# Mitochondrial import inner membrane translocase subunit Tim13 (Timm13), Mus musculus (entries 1 to 208 of 417)

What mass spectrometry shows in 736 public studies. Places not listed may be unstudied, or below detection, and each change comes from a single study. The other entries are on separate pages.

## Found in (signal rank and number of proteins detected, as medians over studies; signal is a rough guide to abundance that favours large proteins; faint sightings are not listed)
astrocytes; rank 270 of 6800 (2 studies, 190 to 360)
pancreatic cancer cells; rank 290 of 7100 (1 study)
pluripotent stem cells; rank 300 of 7000 (1 study)
intestinal epithelial cells; rank 320 of 7300 (1 study)
Hepa 1-6 cells; rank 300 of 6100 (2 studies, 280 to 310)
hepatocytes; rank 260 of 3600 (6 studies, 83 to 1600)
renal proximal tubule cells; rank 220 of 2000 (1 study)
primary hepatocytes; rank 360 of 4900 (2 studies, 110 to 610)
intestinal crypts; rank 350 of 4100 (1 study)
right ventricle; rank 420 of 4800 (4 studies, 260 to 630)
RIL-175 cells; rank 280 of 1900 (1 study)
hippocampal neurons; rank 590 of 8000 (1 study)
hematopoietic progenitor cells; rank 550 of 6600 (1 study)
small cell lung cancer cells; rank 510 of 5700 (1 study)
left ventricle; rank 470 of 4700 (6 studies, 270 to 650)
gonadal white adipocytes; rank 600 of 7600 (1 study)
liver-recruited macrophages; rank 480 of 4600 (1 study)
intestine; rank 620 of 7600 (3 studies, 250 to 2700)
activated T cells; rank 340 of 2300 (1 study)
RAW264.7 cells; rank 500 of 4900 (5 studies, 310 to 1300)
primary myoblasts; rank 510 of 5000 (2 studies, 420 to 610)
embryonic cerebral cortex; rank 570 of 6200 (2 studies, 370 to 770)
hepatoma cells; rank 680 of 8600 (1 study)
lung adenocarcinoma cells; rank 560 of 5500 (1 study)
splenic red pulp macrophages; rank 620 of 6400 (1 study)
Pfa1 embryonic fibroblasts; rank 340 of 1900 (1 study)
Renca cells; rank 240 of 920 (1 study)
brain endothelial cells; rank 560 of 4900 (4 studies, 210 to 760)
reprogrammed hepatocytes; rank 500 of 3800 (1 study)
3T3-L1 adipocytes; rank 440 of 3000 (1 study)
Neuro-2a cells; rank 590 of 5200 (4 studies, 320 to 2800)
blood progenitor cells; rank 750 of 8300 (1 study)
kidney medullary cells; rank 540 of 4200 (1 study)
macrophages; rank 630 of 5500 (2 studies, 520 to 730)
heart; rank 520 of 3400 (34 studies, middle half 340 to 730)
Hoxb8 progenitor cells; rank 620 of 4800 (1 study)
GT1-7 cells; rank 550 of 3700 (1 study)
BV-2 cells; rank 710 of 6000 (5 studies, 500 to 3000)
small intestine; rank 760 of 6900 (1 study)
peritoneal macrophages; rank 760 of 6800 (1 study)
heart left ventricle; rank 490 of 2900 (5 studies, 450 to 2100)
stomach; rank 820 of 7700 (3 studies, 420 to 940)
mast cells; rank 760 of 6600 (1 study)
frontal cortex; rank 710 of 5400 (2 studies, 380 to 1000)
mIMCD-3 cells; rank 690 of 5100 (2 studies, 530 to 860)
large intestine; rank 850 of 7300 (1 study)
Purkinje cells; rank 530 of 2600 (1 study)
NCU10K cells; rank 620 of 3600 (1 study)
prostate; rank 580 of 3100 (2 studies, 580 to 590)
cardiomyocytes; rank 620 of 3400 (4 studies, 600 to 740)
pancreatic cancer organoids; rank 760 of 5100 (1 study)
jejunum; rank 790 of 5400 (3 studies, 580 to 3600)
Y1 cells; rank 630 of 3400 (1 study)
cardiac outflow tract; rank 850 of 6200 (1 study)
liver; rank 750 of 4800 (84 studies, middle half 450 to 1400)
gonadal adipose tissue; rank 880 of 6400 (1 study)
AML12 cells; rank 700 of 4100 (3 studies, 380 to 900)
cerebellum; rank 770 of 4500 (10 studies, middle half 620 to 1000)
TtT/GF cells; rank 510 of 2000 (1 study)
intestinal organoids; rank 780 of 4600 (3 studies, 600 to 1300)
immortalized bone marrow-derived macrophages; rank 730 of 3900 (4 studies, 680 to 1100)
CD8+ T cells; rank 930 of 6500 (11 studies, middle half 730 to 1200)
heart infarct border zone; rank 640 of 2900 (1 study)
femur; rank 730 of 3700 (2 studies, 650 to 810)
blastocyst; rank 630 of 2700 (2 studies, 510 to 740)
striatum; rank 920 of 5700 (7 studies, 390 to 4000)
pelvis; rank 960 of 6100 (1 study)
preCFU-E bone marrow progenitors; rank 830 of 4400 (1 study)
embryonic stem cells; rank 890 of 5000 (25 studies, middle half 530 to 1300)
Hoxb8-derived macrophages; rank 900 of 5100 (2 studies, 710 to 1100)
muscle satellite cells; rank 660 of 2700 (1 study)
neural progenitor cells; rank 860 of 4600 (2 studies, 850 to 880)
bEnd.3 cells; rank 940 of 5300 (2 studies, 550 to 1300)
morula; rank 730 of 3300 (1 study)
spleen; rank 1100 of 7500 (9 studies, middle half 780 to 1600)
Ba/F3 cells; rank 900 of 4900 (3 studies, 830 to 990)
mixed forebrain culture; rank 750 of 3300 (1 study)
neuroblastoma tumor; rank 1200 of 8200 (2 studies, 760 to 1600)
fetal liver HSPCs; rank 810 of 3800 (1 study)
Pfa1 cells; rank 850 of 4100 (1 study)
KP-1 cells; rank 810 of 3600 (1 study)
MutuDC cells; rank 1100 of 6400 (1 study)
pancreatic islets; rank 1100 of 5900 (3 studies, 1000 to 1800)
extensor digitorum longus muscle; rank 800 of 3400 (2 studies, 740 to 870)
neocortex; rank 1000 of 5100 (1 study)
brown adipose tissue; rank 860 of 3800 (12 studies, middle half 590 to 1200)
leukemia stem cells; rank 1100 of 6100 (2 studies, 630 to 1600)
pancreas; rank 1200 of 7000 (3 studies, 770 to 1800)
spinal cord stem cell cultures; rank 1300 of 7700 (1 study)
embryonic fibroblasts; rank 1000 of 4700 (25 studies, middle half 890 to 1300)
forearm bone; rank 1200 of 6400 (1 study)
T cells; rank 1100 of 5100 (4 studies, 720 to 2200)
gastrocnemius muscle; rank 910 of 3800 (4 studies, 520 to 940)
kidney; rank 1100 of 5100 (24 studies, middle half 820 to 1300)
hippocampal CA pyramidal cell layer; rank 910 of 3800 (1 study)
adipose tissue; rank 1200 of 6500 (1 study)
microglia; rank 1100 of 5600 (8 studies, middle half 940 to 1300)
left atrium; rank 1100 of 5300 (2 studies, 1000 to 1200)
cecum; rank 980 of 4200 (1 study)
bone marrow-derived dendritic cells; rank 770 of 2600 (1 study)
thymus; rank 1400 of 7800 (3 studies, 1100 to 1500)
Paneth cells; rank 1000 of 4600 (1 study)
hippocampus; rank 1000 of 4300 (34 studies, middle half 810 to 1400)
osteoclasts; rank 910 of 3400 (1 study)
spleen T cells; rank 910 of 3300 (1 study)
CD4+ T cells; rank 1300 of 6600 (8 studies, middle half 970 to 1800)
iKras PDAC cells; rank 1100 of 5100 (1 study)
KPK cells; rank 960 of 3700 (1 study)
pancreatic epithelial cells; rank 1200 of 5400 (1 study)
activated splenocytes; rank 1100 of 5000 (1 study)
C2C12 myotubes; rank 980 of 3700 (4 studies, 630 to 1200)
quadriceps muscle; rank 890 of 3100 (3 studies, 800 to 1900)
preMegE bone marrow progenitors; rank 1000 of 4200 (1 study)
cortex; rank 930 of 3400 (4 studies, 450 to 1400)
soleus muscle; rank 950 of 3500 (8 studies, middle half 510 to 1200)
naive CD4+ T cells; rank 890 of 3100 (1 study)
round spermatids; rank 1300 of 6100 (2 studies, 1100 to 1400)
cytotoxic T cells; rank 1300 of 6600 (5 studies, 700 to 1800)
somites; rank 1400 of 7500 (1 study)
hypothalamus; rank 1000 of 3900 (9 studies, middle half 810 to 1500)
diaphragm; rank 1300 of 6100 (1 study)
head; rank 1200 of 5800 (1 study)
subcutaneous white adipose tissue; rank 1300 of 6100 (3 studies, 1100 to 1800)
epididymal white adipose tissue; rank 1200 of 5500 (4 studies, 310 to 1800)
dentate gyrus granule cell layer; rank 1000 of 3700 (1 study)
skeletal muscle; rank 1000 of 3600 (13 studies, middle half 640 to 1200)
hematopoietic stem cells; rank 650 of 1500 (3 studies, 540 to 1800)
cortical neurons; rank 1200 of 5200 (8 studies, middle half 980 to 2600)
mini-oocytes; rank 1300 of 6000 (1 study)
circle of Willis; rank 1100 of 4000 (1 study)
Paneth cells (Mus musculus with Salmonella enterica); rank 1200 of 4600 (1 study)
right atrium; rank 1300 of 5500 (2 studies, 1200 to 1300)
NIH-3T3 cells; rank 1200 of 4600 (8 studies, middle half 1000 to 1400)
embryo; rank 1300 of 5400 (2 studies, 840 to 1700)
spinal cord; rank 1000 of 3300 (5 studies, 800 to 1500)
cerebral cortex; rank 1200 of 4800 (14 studies, middle half 830 to 1500)
colonic mucus; rank 690 of 1500 (1 study)
brain; rank 1300 of 5300 (39 studies, middle half 850 to 1800)
bone marrow-derived dendritic cells (Mus musculus with Murine coronavirus); rank 900 of 2600 (1 study)
ovary; rank 1500 of 6900 (2 studies, 870 to 2100)
aorta; rank 1100 of 4000 (4 studies, 590 to 1600)
colon absorptive progenitor cells; rank 740 of 1600 (1 study)
dentate gyrus; rank 1100 of 3800 (2 studies, 1000 to 1200)
AML cells; rank 1400 of 5600 (1 study)
ventral tegmental area; rank 1100 of 3200 (1 study)
colon epithelial cells; rank 1300 of 4700 (5 studies, 890 to 2500)
gastruloids; rank 1300 of 5000 (1 study)
bronchoalveolar lavage fluid; rank 600 of 1100 (1 study)
neural stem cells; rank 1200 of 4000 (3 studies, 870 to 1200)
colon; rank 1100 of 3200 (9 studies, middle half 880 to 1300)
LLC cells; rank 1400 of 5500 (1 study)
fibroblasts; rank 1500 of 6400 (2 studies, 740 to 2300)
motor cortex; rank 860 of 2100 (1 study)
J774A.1 cells; rank 1500 of 5900 (1 study)
LM3 cells; rank 1400 of 5800 (1 study)
spermatocytes; rank 1600 of 7000 (1 study)
kidney cortex; rank 800 of 1700 (2 studies, 790 to 800)
cortical cultures; rank 1300 of 4200 (1 study)
cochlea; rank 700 of 1300 (1 study)
lymph node T cells; rank 1600 of 7000 (1 study)
CGR8 cells; rank 1500 of 6000 (1 study)
trachea; rank 710 of 1300 (1 study)
bone marrow-derived macrophages (Mus musculus with Mycobacterium avium); rank 920 of 2100 (1 study)
colon epithelium (Mus musculus with Citrobacter rodentium); rank 1600 of 6300 (1 study)
cortical cultures (Mus musculus with Human alphaherpesvirus 1); rank 1300 of 4100 (1 study)
anterior presomitic mesoderm; rank 1800 of 7500 (1 study)
mammary tumor cells; rank 1100 of 2800 (2 studies, 680 to 1500)
granulosa cells; rank 1200 of 3200 (1 study)
γδT17 cells; rank 1600 of 6100 (1 study)
corpus callosum; rank 1500 of 5100 (2 studies, 1000 to 1900)
nucleus accumbens; rank 890 of 1900 (3 studies, 700 to 2400)
glomerulus; rank 1600 of 6200 (4 studies, 1000 to 3000)
triceps brachii muscle; rank 930 of 2000 (1 study)
back skin; rank 1200 of 3600 (1 study)
colon enterocytes; rank 810 of 1500 (1 study)
cancer-associated fibroblasts; rank 1600 of 5500 (1 study)
IMG microglial cells; rank 1800 of 7700 (2 studies, 1400 to 2300)
Hoxb8-FL cells; rank 1100 of 2600 (1 study)
E0771 cells; rank 1600 of 6000 (1 study)
calvaria; rank 1400 of 4600 (1 study)
sperm; rank 1400 of 4200 (3 studies, 940 to 2800)
posterior presomitic mesoderm; rank 1900 of 7400 (1 study)
skin; rank 1100 of 2700 (3 studies, 1100 to 1400)
ventral mesencephalon; rank 840 of 1500 (1 study)
sublingual gland; rank 1400 of 3900 (1 study)
dorsal root ganglion; rank 2000 of 7900 (3 studies, 1200 to 2000)
B16 cells; rank 1700 of 5600 (1 study)
submandibular gland; rank 1400 of 3900 (1 study)
lung fibroblasts; rank 1900 of 7100 (1 study)
muscle; rank 1400 of 3500 (2 studies, 1300 to 1400)
colon crypt stem cells; rank 920 of 1600 (1 study)
alveolar type 2 cells; rank 1400 of 3700 (1 study)
kidney tubules; rank 1800 of 6100 (2 studies, 1200 to 2400)
liver sinusoidal endothelial cells; rank 1900 of 6500 (1 study)
skeletal muscle fibers; rank 1000 of 1800 (1 study)
sciatic nerve; rank 1800 of 5800 (2 studies, 420 to 3100)
brainstem; rank 1600 of 5000 (2 studies, 1500 to 1800)
splenic CD4+ T cells; rank 970 of 1700 (1 study)
proximal colon; rank 1800 of 5900 (1 study)
BMA3.1A7 cells; rank 1800 of 5500 (1 study)
calvarial osteoblasts; rank 1700 of 4800 (1 study)
peritoneal exudate cells; rank 1700 of 4700 (1 study)
cultured hippocampal neurons; rank 1600 of 4400 (1 study)
bone marrow; rank 1600 of 4400 (4 studies, 1400 to 3100)
distal colon; rank 1900 of 6000 (1 study)
type II pneumocytes; rank 990 of 1600 (1 study)
activated B cells; rank 2200 of 7800 (2 studies, 1900 to 2400)
RAW264.7 cells (Mus musculus with Streptococcus suis); rank 1300 of 2800 (1 study)